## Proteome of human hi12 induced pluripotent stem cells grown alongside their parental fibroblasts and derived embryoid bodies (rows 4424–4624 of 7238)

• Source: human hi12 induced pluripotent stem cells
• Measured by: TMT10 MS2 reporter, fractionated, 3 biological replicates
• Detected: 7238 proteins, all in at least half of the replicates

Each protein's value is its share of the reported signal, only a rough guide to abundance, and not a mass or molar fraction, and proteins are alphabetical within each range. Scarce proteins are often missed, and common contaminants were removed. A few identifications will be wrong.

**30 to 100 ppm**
gene	protein
ACAD11	Acyl-CoA dehydrogenase family member 11
ACOX1	Peroxisomal acyl-coenzyme A oxidase 1
ALKBH8	tRNA (carboxymethyluridine(34)-5-O)-methyltransferase ALKBH8
ALS2	Alsin
ANAPC5	Anaphase-promoting complex subunit 5
ANTXR1	Anthrax toxin receptor 1
AP3S1	AP-3 complex subunit sigma-1
AP4S1	AP-4 complex subunit sigma-1
ARHGAP29	Rho GTPase-activating protein 29
ARHGAP5	Rho GTPase-activating protein 5
ARID4A	AT-rich interactive domain-containing protein 4A
ARMC10	Armadillo repeat-containing protein 10
ARMT1	Damage-control phosphatase ARMT1
ASAP3	Arf-GAP with SH3 domain, ANK repeat and PH domain-containing protein 3
ATAD2B	ATPase family AAA domain-containing protein 2B
ATG2B	Autophagy-related protein 2 homolog B
ATG5	Autophagy protein 5
ATP11B	Phospholipid-transporting ATPase IF
ATP1A2	Sodium/potassium-transporting ATPase subunit alpha-2
ATP2A3	Sarcoplasmic/endoplasmic reticulum calcium ATPase 3
BAZ2B	Bromodomain adjacent to zinc finger domain protein 2B
BDH1	D-beta-hydroxybutyrate dehydrogenase, mitochondrial
BLVRB	Flavin reductase (NADPH)
BPHL	Serine hydrolase BPHL
BRCA2	Breast cancer type 2 susceptibility protein
BRMS1L	Breast cancer metastasis-suppressor 1-like protein
BTF3L4	Transcription factor BTF3 homolog 4
C19orf25	UPF0449 protein C19orf25
C1GALT1	Glycoprotein-N-acetylgalactosamine 3-beta-galactosyltransferase 1
CACNA2D1	Voltage-dependent calcium channel subunit alpha-2/delta-1
CARS	
CDCA8	Borealin
CDK7	Cyclin-dependent kinase 7
CENPS	Centromere protein S
CEP41	Centrosomal protein of 41 kDa
CEP43	Centrosomal protein 43
CKAP2L	Cytoskeleton-associated protein 2-like
COG7	Conserved oligomeric Golgi complex subunit 7
COL4A2	Collagen alpha-2(IV) chain
COQ3	Ubiquinone biosynthesis O-methyltransferase, mitochondrial
CRBN	Protein cereblon
CRLF3	Cytokine receptor-like factor 3
CWF19L1	CWF19-like protein 1
DBR1	Lariat debranching enzyme
DCK	Deoxycytidine kinase
DDX31	ATP-dependent DNA helicase DDX31
DERA	Deoxyribose-phosphate aldolase
DGCR8	Microprocessor complex subunit DGCR8
DMAC2	Distal membrane-arm assembly complex protein 2
DOCK5	Dedicator of cytokinesis protein 5
DOCK6	Dedicator of cytokinesis protein 6
DUSP23	Dual specificity protein phosphatase 23
DYNLL1	Dynein light chain 1, cytoplasmic
DYRK1A	Dual specificity tyrosine-phosphorylation-regulated kinase 1A
EMC4	ER membrane protein complex subunit 4
EMSY	BRCA2-interacting transcriptional repressor EMSY
ENPP1	Ectonucleotide pyrophosphatase/phosphodiesterase family member 1
ERGIC1	Endoplasmic reticulum-Golgi intermediate compartment protein 1
FAHD1	Oxaloacetate tautomerase FAHD1, mitochondrial
FAM133B	Protein FAM133B
FAM162A	Protein FAM162A
FAM234A	Protein FAM234A
FAM76B	Protein FAM76B
FBXL18	F-box/LRR-repeat protein 18
FGF2	Fibroblast growth factor 2
FLVCR1	Choline/ethanolamine transporter FLVCR1
FMNL3	Formin-like protein 3
FRMD4A	FERM domain-containing protein 4A
GAA	Lysosomal alpha-glucosidase
GAR1	H/ACA ribonucleoprotein complex subunit 1
GK/GK3	Glycerol kinase
GMPPB	Mannose-1-phosphate guanylyltransferase catalytic subunit beta
GNA14	Guanine nucleotide-binding protein subunit alpha-14
GNPNAT1	Glucosamine 6-phosphate N-acetyltransferase
H2BC13	Histone H2B type 1-L
H6PD	GDH/6PGL endoplasmic bifunctional protein
HAGH	Hydroxyacylglutathione hydrolase, mitochondrial
HAPLN3	Hyaluronan and proteoglycan link protein 3
HEATR5B	HEAT repeat-containing protein 5B
HECTD3	E3 ubiquitin-protein ligase HECTD3
HLCS	Biotin--protein ligase
HMGXB4	HMG domain-containing protein 4
HSF1	Heat shock factor protein 1
INTS10	Integrator complex subunit 10
INTS7	Integrator complex subunit 7
IQSEC2	IQ motif and SEC7 domain-containing protein 2
IRS2	Insulin receptor substrate 2
ITGA1	Integrin alpha-1
JADE2	E3 ubiquitin-protein ligase Jade-2
JPH1	Junctophilin-1
KLHL7	Kelch-like protein 7
LDAF1	Lipid droplet assembly factor 1
LLPH	Protein LLP homolog
LRP8	Low-density lipoprotein receptor-related protein 8
LSM1	U6 snRNA-associated Sm-like protein LSm1
MBP	Myelin basic protein
MCRS1	Microspherule protein 1
MED18	Mediator of RNA polymerase II transcription subunit 18
MED29	Mediator of RNA polymerase II transcription subunit 29
MEX3A	RNA-binding protein MEX3A
MIF	Macrophage migration inhibitory factor
MINDY3	Ubiquitin carboxyl-terminal hydrolase MINDY-3
MMAB	Corrinoid adenosyltransferase MMAB
MOB2	MOB kinase activator 2
MOCS3	Adenylyltransferase and sulfurtransferase MOCS3
MRPL18	Large ribosomal subunit protein uL18m
MRPL19	Large ribosomal subunit protein bL19m
MRPS10	Small ribosomal subunit protein uS10m
MSRA	Mitochondrial peptide methionine sulfoxide reductase
MYL9	Myosin regulatory light polypeptide 9
NBDY	Negative regulator of P-body association
NCAM1	Neural cell adhesion molecule 1
NDUFB3	NADH dehydrogenase [ubiquinone] 1 beta subcomplex subunit 3
NDUFB7	NADH dehydrogenase [ubiquinone] 1 beta subcomplex subunit 7
NEK1	Serine/threonine-protein kinase Nek1
NFKB2	Nuclear factor NF-kappa-B p100 subunit
NKIRAS2	NF-kappa-B inhibitor-interacting Ras-like protein 2
NPAT	Protein NPAT
NUBP1	Cytosolic Fe-S cluster assembly factor NUBP1
NUDT1	Oxidized purine nucleoside triphosphate hydrolase
NUTF2	Nuclear transport factor 2
OSBPL5	Oxysterol-binding protein-related protein 5
P3H4	Endoplasmic reticulum protein SC65
PACS1	Phosphofurin acidic cluster sorting protein 1
PCIF1	mRNA (2'-O-methyladenosine-N(6)-)-methyltransferase
PDCD7	Programmed cell death protein 7
PDRG1	p53 and DNA damage-regulated protein 1
PDZD11	PDZ domain-containing protein 11
PEX5	Peroxisomal targeting signal 1 receptor
PNO1	RNA-binding protein PNO1
PRDM14	PR domain zinc finger protein 14
PRKCB	Protein kinase C beta type
PRMT6	Protein arginine N-methyltransferase 6
PRPSAP1	Phosphoribosyl pyrophosphate synthase-associated protein 1
PRR12	Proline-rich protein 12
PRR14L	Protein PRR14L
PRUNE2	Protein prune homolog 2
PTER	N-acetyltaurine hydrolase
PTPRG	Receptor-type tyrosine-protein phosphatase gamma
RAB25	Ras-related protein Rab-25
RHOB	Rho-related GTP-binding protein RhoB
RLIM	E3 ubiquitin-protein ligase RLIM
RNF138	E3 ubiquitin-protein ligase RNF138
RNF14	E3 ubiquitin-protein ligase RNF14
RNF169	E3 ubiquitin-protein ligase RNF169
RPS6KA4	Ribosomal protein S6 kinase alpha-4
RRP8	Ribosomal RNA-processing protein 8
SAP30L	Histone deacetylase complex subunit SAP30L
SCO2	Protein SCO2 homolog, mitochondrial
SDF2	Stromal cell-derived factor 2
SECISBP2	Selenocysteine insertion sequence-binding protein 2
SEMA4D	Semaphorin-4D
SETD1A	Histone-lysine N-methyltransferase SETD1A
SH3BP5L	SH3 domain-binding protein 5-like
SLC25A19	Mitochondrial thiamine pyrophosphate carrier
SLC30A9	Proton-coupled zinc antiporter SLC30A9, mitochondrial
SMYD4	Protein-lysine N-methyltransferase SMYD4
SNRPD1	Small nuclear ribonucleoprotein Sm D1
SPINDOC	Spindlin interactor and repressor of chromatin-binding protein
SRP19	Signal recognition particle 19 kDa protein
SSR3	Translocon-associated protein subunit gamma
STRN3	Striatin-3
STX17	Syntaxin-17
SUV39H2	Histone-lysine N-methyltransferase SUV39H2
SYNC	Syncoilin
TAF10	Transcription initiation factor TFIID subunit 10
TBC1D2	TBC1 domain family member 2A
TBC1D2B	TBC1 domain family member 2B
TCEAL3/TCEAL6	Transcription elongation factor A protein-like 3
TIMM8A	Mitochondrial import inner membrane translocase subunit Tim8 A
TLE3	Transducin-like enhancer protein 3
TNFAIP8	Tumor necrosis factor alpha-induced protein 8
TNIP1	TNFAIP3-interacting protein 1
TNPO2	Transportin-2
TOPORS	E3 ubiquitin-protein ligase Topors
TPBG	Trophoblast glycoprotein
TRIM59	Tripartite motif-containing protein 59
TRIM6	Tripartite motif-containing protein 6
TRMT10A	tRNA methyltransferase 10 homolog A
TRMT61B	tRNA (adenine(58)-N(1))-methyltransferase, mitochondrial
TSC22D2	TSC22 domain family protein 2
TSPAN9	Tetraspanin-9
TSPYL4	Testis-specific Y-encoded-like protein 4
TTC5	Tetratricopeptide repeat protein 5
TTI1	TELO2-interacting protein 1 homolog
TUBB2A	Tubulin beta-2A chain
UBE2E3/UBE2E2	Ubiquitin-conjugating enzyme E2 E3
UBL7	Ubiquitin-like protein 7
UFSP2	Ufm1-specific protease 2
VKORC1L1	vitamin-K-epoxide reductase (warfarin-sensitive)
WAC	WW domain-containing adapter protein with coiled-coil
WASF1	Actin-binding protein WASF1
WDR37	WD repeat-containing protein 37
WDR41	WD repeat-containing protein 41
WDR81	WD repeat-containing protein 81
XYLT1	Xylosyltransferase 1
ZEB2	Zinc finger E-box-binding homeobox 2
ZMIZ1	Zinc finger MIZ domain-containing protein 1
ZNF589	Zinc finger protein 589
ZNF8	Zinc finger protein 8
ZWILCH	Protein zwilch homolog